PPE51 – Transporter PPE51, Mycobacterium tuberculosis [P9WHY3]

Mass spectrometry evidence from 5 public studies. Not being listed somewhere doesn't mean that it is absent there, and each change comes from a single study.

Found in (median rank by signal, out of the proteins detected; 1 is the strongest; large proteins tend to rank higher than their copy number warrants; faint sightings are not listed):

  cultured cells; rank 520 of 2000 (3 studies, 470 to 830)

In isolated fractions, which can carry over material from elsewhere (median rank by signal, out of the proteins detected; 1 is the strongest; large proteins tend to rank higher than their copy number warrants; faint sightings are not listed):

  cultured cells, culture medium; rank 88 of 730 (1 study)

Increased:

  acid stress pH 4.5 vs pH 6.5 [cell lysate of Mycobacterium tuberculosis clinical isolate S169 cultures]: 2.5x (n=3)

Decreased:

  streptomycin and telaprevir vs streptomycin alone [cell pellets of Mycobacterium tuberculosis cultures]: 1.6x (n=3)